## Setd6 – N-lysine methyltransferase SETD6, Rattus norvegicus

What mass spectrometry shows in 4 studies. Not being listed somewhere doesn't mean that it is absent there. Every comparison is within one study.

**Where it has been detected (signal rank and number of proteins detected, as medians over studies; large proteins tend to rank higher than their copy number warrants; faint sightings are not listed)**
PC12 cells  rank 1800 of 2900 (2 studies, 980 to 2600)
heart primordium  rank 3800 of 7200 (1 study)
primitive heart tube  rank 3800 of 7100 (1 study)
INS-1E cells  rank 5300 of 10000 (1 study)

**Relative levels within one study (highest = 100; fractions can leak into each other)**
fractions of INS-1E cells: cytoplasm 100, whole 46, membranes 4

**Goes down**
rat PC12 cells (total cell lysate) | ATG5 knockout vs wild type | quantified only in Wild type (n=3)

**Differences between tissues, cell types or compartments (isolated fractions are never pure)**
Rattus norvegicus INS-1E cells | cytoplasm vs total lysate | 1.7-fold higher (n=3)
Rattus norvegicus INS-1E cells | membrane fraction vs total lysate | 14-fold lower (n=3)